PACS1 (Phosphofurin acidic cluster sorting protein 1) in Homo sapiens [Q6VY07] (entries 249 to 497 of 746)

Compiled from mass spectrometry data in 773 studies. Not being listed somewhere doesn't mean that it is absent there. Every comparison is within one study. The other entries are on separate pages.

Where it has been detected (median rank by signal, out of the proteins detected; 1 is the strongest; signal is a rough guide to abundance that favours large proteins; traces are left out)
HFF-1 cells (Homo sapiens with Human betaherpesvirus 5) | #2300 of 5100 (1 study)
MUTZ-3 cells | #2100 of 4200 (1 study)
liver spheroids | #2500 of 5900 (1 study)
neural stem cells | #3000 of 8400 (2 studies, 2100 to 3800)
kidney tubules | #2300 of 5000 (1 study)
ME-1 cells | #2500 of 5800 (1 study)
T24 cells | #2900 of 7700 (2 studies, 2700 to 3100)
prostate cancer cells | #3200 of 9600 (1 study)
iPSC-derived myoblasts | #2500 of 5700 (1 study)
NCI-H929 cells | #3000 of 8500 (1 study)
A549 cells (Homo sapiens with Influenza A virus) | #2800 of 7100 (4 studies, 2100 to 3600)
HT-1080 cells | #3000 of 8200 (3 studies, 2400 to 3000)
MNT-1 cells | #2500 of 5800 (2 studies, 2400 to 2600)
telencephalic organoids | #2500 of 5900 (1 study)
double-positive cells | #2500 of 5800 (1 study)
HCC1937 cells | #2100 of 4100 (1 study)
22Rv1 cells | #2500 of 5600 (6 studies, 720 to 3600)
Caco-2 cells (Homo sapiens with Severe acute respiratory syndrome coronavirus 2) | #2600 of 6100 (2 studies, 2400 to 2800)
dermal microvascular endothelial cells | #2700 of 6700 (2 studies, 1700 to 3700)
cortical plate | #1700 of 2600 (1 study)
exocrine pancreas parenchyma | #2600 of 5900 (1 study)
U251 cells | #2500 of 5400 (1 study)
astrocytes | #2500 of 5600 (1 study)
DU145 cells | #2600 of 6200 (2 studies, 2400 to 2900)
breast | #2700 of 6600 (2 studies, 1700 to 3700)
dermal lymphatic endothelial cells | #2300 of 4600 (1 study)
BLM cells | #3000 of 7700 (1 study)
adrenal gland | #2800 of 6900 (2 studies, 1700 to 3900)
adipose tissue mast cells | #1900 of 3000 (1 study)
luminal progenitor cells | #2600 of 5800 (1 study)
pancreatic neuroendocrine neoplasm | #2900 of 7000 (1 study)
KGN cells | #2200 of 4100 (3 studies, 780 to 2400)
NALM-6 cells | #3100 of 8100 (1 study)
subcutaneous adipose tissue | #2100 of 3900 (1 study)
LP-1 cells | #3100 of 8100 (1 study)
intermediate monocytes | #2200 of 4100 (1 study)
SK-OV-3 cells | #2400 of 4800 (3 studies, 2100 to 2400)
hESC-derived organoids | #2900 of 7200 (1 study)
RKO cells | #2900 of 7000 (5 studies, 2500 to 3800)
skin mast cells | #1900 of 2900 (1 study)
AC16 cells (Homo sapiens with Severe acute respiratory syndrome coronavirus 2) | #2300 of 4400 (1 study)
SH-SY5Y cells | #3000 of 7500 (11 studies, middle half 2600 to 3700)
skeletal muscle myotubes | #2000 of 3300 (1 study)
EA.hy926 cells | #3100 of 7900 (2 studies, 3000 to 3100)
thoracic aorta | #2900 of 6800 (1 study)
MDA-MB-468 cells | #2800 of 6700 (3 studies, 1200 to 3700)
A431 cells | #3100 of 7900 (1 study)
BT-20 cells | #2700 of 6000 (2 studies, 2100 to 3300)
Jurkat cells | #3000 of 7500 (9 studies, middle half 2500 to 3800)
iPSC-derived macrophages | #2300 of 4500 (4 studies, 1400 to 5300)
AML cells | #2700 of 6000 (3 studies, 1900 to 3200)
IMR-90 cells | #3000 of 7500 (1 study)
DAOY cells | #2700 of 5900 (2 studies)
esophagus | #2700 of 5900 (2 studies, 2300 to 3100)
thyroid gland | #2200 of 4100 (2 studies, 2000 to 2500)
pancreatic stroma | #2600 of 5300 (1 study)
ovarian carcinoma | #2300 of 4400 (1 study)
MM.1S cells | #2700 of 5900 (7 studies, 1500 to 4500)
left ventricle | #2500 of 5000 (5 studies, 1900 to 3000)
SaOS-2 cells | #3000 of 7000 (1 study)
LNCaP cells | #2800 of 6300 (5 studies, 490 to 3200)
HT-29 cells | #3400 of 9100 (3 studies, 2400 to 3900)
carotid atherosclerotic plaque | #2400 of 4400 (1 study)
OCI-AML3 cells | #2600 of 5200 (2 studies, 1900 to 3300)
circulating osteoprogenitor cells | #1900 of 2900 (1 study)
brain endothelial cells | #3300 of 8500 (1 study)
iris | #1900 of 2800 (1 study)
SET-2 cells | #2800 of 5900 (1 study)
H460 cells | #2900 of 6500 (1 study)
patient-derived tumoroids | #2900 of 6600 (1 study)
A673 cells | #2800 of 5900 (2 studies, 2200 to 3300)
mammary epithelial and breast cancer cell lines | #2400 of 4300 (1 study)
lung adenocarcinoma cells | #3100 of 7100 (2 studies, 1900 to 4200)
activated CD4+ T cells | #2100 of 3400 (1 study)
coronary artery endothelial cells | #2500 of 4800 (1 study)
bone marrow mesenchymal stem cells | #2700 of 5500 (2 studies, 2500 to 2900)
SiHa cells (Homo sapiens with Human papillomavirus type 16) | #2300 of 3900 (1 study)
GSC456 glioblastoma stem cells | #3100 of 7000 (1 study)
JJN-3 cells | #3400 of 8400 (1 study)
NB1 cells | #3300 of 8300 (2 studies, 2600 to 4100)
TIG-3 cells | #3000 of 6700 (1 study)
HEL cells | #2700 of 5500 (1 study)
HCCLM3 cells | #2800 of 5800 (1 study)
neural progenitor cells | #3100 of 7300 (3 studies, 2900 to 4500)
HaCaT cells | #3400 of 8400 (3 studies, 1800 to 4300)
KURAMOCHI cells | #2600 of 5100 (1 study)
SK-MEL-2 cells | #3000 of 6600 (1 study)
aortic endothelial cells | #2900 of 6100 (2 studies, 2500 to 3400)
AML blasts | #2800 of 5800 (2 studies, 2400 to 3300)
right atrial appendage | #2400 of 3900 (1 study)
organotypic epidermis | #3100 of 6700 (1 study)
mobilized peripheral blood CD34+ cells | #3400 of 8300 (1 study)
astrocytes (Homo sapiens with Severe acute respiratory syndrome coronavirus 2) | #2800 of 5600 (1 study)
pheochromocytoma cells | #2300 of 3600 (1 study)
heart | #2400 of 4200 (1 study)
LS180 cells | #3900 of 11000 (1 study)
KMS-34 cells | #2600 of 4700 (1 study)
liver | #3100 of 6500 (4 studies, 2900 to 4300)
A1847 cells | #2500 of 4400 (1 study)
glioma stem cells | #3500 of 8500 (2 studies, 3000 to 4000)
HUVEC | #3100 of 6500 (5 studies, 2600 to 3700)
astrocytes (Homo sapiens with Human immunodeficiency virus 1 with Severe acute respiratory syndrome coronavirus 2) | #2900 of 5600 (1 study)
AsPC-1 cells | #2800 of 5300 (2 studies, 2600 to 3000)
NCI-H292 cells | #3000 of 6000 (1 study)
LPS141 cells | #3100 of 6600 (1 study)
cultured breast cell line | #3200 of 6900 (1 study)
SD-1 cells | #2900 of 5700 (1 study)
Merkel cell carcinoma xenograft tumor (Homo sapiens with Mus musculus) | #4000 of 11000 (1 study)
SK-N-BE(2) cells | #3100 of 6600 (2 studies, 3000 to 3200)
pelvis | #2800 of 5400 (1 study)
pericytes | #3100 of 6500 (1 study)
U2OS cells | #3400 of 7400 (9 studies, middle half 2800 to 4200)
3D bone model | #2300 of 3300 (1 study)
cancer cell lines | #3300 of 6900 (2 studies, 2000 to 4500)
KG-1a cells | #3000 of 6000 (1 study)
kidney | #2600 of 4500 (3 studies, 1400 to 2700)
SK-MEL-147 cells | #3500 of 8000 (1 study)
pancreatic cancer cells | #3300 of 7000 (2 studies, 3000 to 3600)
UM-UC-3 cells | #2800 of 5200 (1 study)
MD55A3 cells | #3500 of 7700 (1 study)
lymphoma cell lines | #3800 of 9100 (1 study)
MFM223 and MDA-MB-231 cells | #3300 of 6900 (1 study)
AGS cells | #2900 of 5300 (3 studies, 2700 to 3100)
PANC-1 cells | #3400 of 7200 (4 studies, 3300 to 4400)
RS4;11 cells | #3000 of 5800 (1 study)
limbal epithelial stem cells | #2600 of 4100 (1 study)
OPM-2 cells | #3600 of 8100 (1 study)
MIA PaCa-2 cells | #3200 of 6500 (6 studies, 3000 to 4300)
bone marrow plasma cells | #2800 of 4900 (2 studies, 2600 to 3100)
A549-ACE2 cells (Homo sapiens with Severe acute respiratory syndrome coronavirus 2) | #3100 of 6000 (2 studies, 2600 to 3600)
T-ALL cells | #3500 of 7500 (1 study)
oral squamous cell carcinoma | #2700 of 4600 (1 study)
Capan-2 cells | #2800 of 4900 (1 study)
bronchial epithelial cells (Homo sapiens with Severe acute respiratory syndrome-related coronavirus) | #3000 of 5400 (1 study)
giant cell tumor of bone cells | #3400 of 7000 (1 study)
QBI-293 cells | #3400 of 7000 (1 study)
ES-2 cells | #2800 of 4800 (1 study)
skin | #2800 of 4800 (3 studies, 1600 to 3100)
colorectal adenoma | #3000 of 5200 (2 studies, 2900 to 3000)
MEL202 R625G-DEG cells | #3600 of 7900 (1 study)
OVSAHO cells | #2900 of 5000 (1 study)
bronchial epithelial cells | #3000 of 5500 (1 study)
1321N1 cells | #4300 of 11000 (1 study)
craniopharyngioma | #3000 of 5300 (1 study)
LM3 cells | #3000 of 5300 (1 study)
brain organoids (Homo sapiens with Oropouche virus) | #3000 of 5200 (1 study)
HCT116 cells | #3400 of 6700 (14 studies, middle half 3100 to 3800)
embryonic stem cells | #3900 of 9000 (3 studies, 2800 to 4600)
intestinal organoid monolayers (Homo sapiens with microbial community) | #3300 of 6300 (1 study)
pericytes (Homo sapiens with Human immunodeficiency virus 1 with Severe acute respiratory syndrome coronavirus 2) | #3300 of 6500 (1 study)
meibomian gland carcinoma cells | #2600 of 3800 (1 study)
MOLT-4 cells | #3000 of 5000 (1 study)
A549-ACE2 cells | #3200 of 6000 (2 studies, 2700 to 3700)
ovarian clear cell carcinoma cells | #3300 of 6100 (1 study)
vertebra | #3200 of 5700 (1 study)
osteosarcoma cells | #3500 of 7100 (1 study)
BE(2)-C cells | #3600 of 7400 (1 study)
brain microvascular endothelial cells | #2900 of 4900 (5 studies, 2600 to 3300)
MCF10A cells | #3600 of 7300 (4 studies, 1500 to 4500)
SK-MEL-28 cells | #4400 of 11000 (1 study)
pericytes (Homo sapiens with Severe acute respiratory syndrome coronavirus 2) | #3400 of 6500 (1 study)
COR-L24 cells | #3900 of 8500 (1 study)
PC-3 cells | #3400 of 6400 (9 studies, middle half 2600 to 3600)
TEX cells | #3500 of 6800 (1 study)
sperm | #3000 of 5000 (4 studies, 1500 to 4000)
leukemic stem/progenitor cells | #3800 of 7800 (1 study)
urinary bladder | #2900 of 4600 (1 study)
skin organoid epidermis | #3600 of 7100 (1 study)
NCI-H2030 cells | #3200 of 5600 (2 studies, 3000 to 3400)
kidney organoids | #2800 of 4200 (1 study)
MelJuSo cells | #3500 of 6700 (1 study)
OKF6/TERT1 cells | #2800 of 4100 (1 study)
colon organoids | #3700 of 7500 (1 study)
SW620 cells | #3900 of 7900 (1 study)
colon cancer cells | #3400 of 6100 (1 study)
SW1990 cells | #3700 of 7000 (1 study)
bronchial epithelial cells (Homo sapiens with Severe acute respiratory syndrome coronavirus 2) | #3200 of 5400 (1 study)
THP-1 cells | #3500 of 6200 (3 studies, 2600 to 3500)
umbilical vein endothelial cells | #3600 of 6500 (1 study)
cultured cancer cells | #4000 of 8300 (1 study)
HAP1 cells | #3800 of 7400 (6 studies, 2500 to 5100)
colon | #3000 of 4600 (4 studies, 1800 to 3900)
SK-N-BE(2) cells (Homo sapiens with Human alphaherpesvirus 3) | #3300 of 5600 (1 study)
colorectal tumor | #4400 of 10000 (1 study)
high-grade glioma | #3000 of 4600 (1 study)
OE33 cells | #3300 of 5500 (1 study)
HPAF-II cells | #3200 of 4900 (1 study)
myotubes | #3100 of 4800 (1 study)
K562 cells | #3900 of 7500 (11 studies, middle half 3800 to 4400)
SW480 cells | #3800 of 6900 (7 studies, 2700 to 4700)
PSN1 cells | #4300 of 8900 (1 study)
HMC3 cells | #4100 of 8100 (2 studies, 3600 to 4600)
A2780 cells | #4000 of 7600 (2 studies, 3200 to 4800)
stem cell-derived cerebral organoids | #3400 of 5600 (1 study)
CaOV3 cells | #3300 of 5000 (1 study)
HEL92.1.7 cells | #3500 of 5800 (1 study)
peripheral blood leukemia cells | #3500 of 5600 (3 studies, 3300 to 3600)
HepG2 cells | #4100 of 8000 (10 studies, middle half 3800 to 4500)
OV81.2 cells | #3900 of 7200 (1 study)
myocardium | #3600 of 6000 (1 study)
induced pluripotent stem cells | #4100 of 7800 (10 studies, middle half 3700 to 4500)
AC16 cells | #3700 of 6500 (2 studies, 3000 to 4500)
T2 cells | #3200 of 4700 (1 study)
iPSC-derived midbrain progenitor cells | #3800 of 6700 (1 study)
HMy2.C1R cells | #4100 of 7700 (1 study)
Huh7 cells (Homo sapiens with MERS coronavirus) | #3900 of 6900 (1 study)
HUVEC-CS cells | #3700 of 5900 (1 study)
stem cell-derived islets | #3300 of 4700 (1 study)
gingival fibroblasts (Homo sapiens with Human alphaherpesvirus 1) | #3500 of 5200 (1 study)
colon mucosa | #3400 of 4900 (1 study)
HPNE cells | #3400 of 4900 (1 study)
tumor pericytes | #3600 of 5600 (1 study)
cervical squamous cell carcinoma cells | #3900 of 6300 (1 study)
NIH:OVCAR-3 cells | #3400 of 4900 (1 study)
SNU-C5 cells (Homo sapiens with Escherichia coli) | #4600 of 9100 (1 study)
Huh7 cells (Homo sapiens with SARS coronavirus) | #3900 of 6500 (1 study)
A549-ACE2 cells (Homo sapiens with Severe acute respiratory syndrome-related coronavirus) | #3700 of 5700 (1 study)
IGROV1 cells | #3500 of 5200 (1 study)
A375 cells | #4100 of 6800 (7 studies, 2200 to 4900)
LS1034 cells | #4400 of 7900 (1 study)
SNU-C5 cells | #4400 of 8000 (1 study)
Ramos cells | #4000 of 6600 (1 study)
HEK293 cells | #4300 of 7400 (20 studies, middle half 3800 to 4600)
embryoid bodies | #4200 of 7200 (1 study)
SUM159PT cells | #3700 of 5600 (5 studies, 1100 to 4300)
HEK293T cells | #4100 of 6800 (12 studies, middle half 3900 to 4700)
WM239A cells | #4300 of 7200 (1 study)
colorectal cancer organoids | #4000 of 6300 (2 studies, 3800 to 4300)
head and neck squamous cell carcinoma tumor | #4800 of 9200 (1 study)
DKFZ-BT66 cells | #3800 of 5700 (1 study)
peripheral blood AML blasts | #3800 of 5500 (1 study)
EGI-1 cells | #3900 of 5800 (1 study)
colon goblet cells | #4200 of 6800 (1 study)
transplanted colon organoids | #4300 of 6700 (1 study)
EOL-1 cells | #4000 of 5900 (1 study)
induced hepatocytes | #4000 of 5900 (1 study)
fibroblasts (Homo sapiens with human cytomegalovirus) | #4300 of 6600 (1 study)
DLD-1 cells | #5100 of 9300 (2 studies, 5000 to 5200)
SU.86.86 cells | #4700 of 7900 (1 study)
differentiated neural progenitor cells | #4100 of 5900 (1 study)
Flp-In T-REx 293 cells | #4900 of 8300 (1 study)
2-cell embryo | #4200 of 6100 (1 study)
SW1463 cells | #5000 of 8600 (1 study)
K029A cells | #4500 of 6600 (1 study)
RC-K8 cells | #4900 of 7800 (1 study)
KYSE-270 cells | #5200 of 8300 (1 study)
MV4-11 cells | #4900 of 7400 (1 study)
HEK293 Flp-In cells | #5300 of 8400 (1 study)
trophectoderm-like cells | #5500 of 8600 (1 study)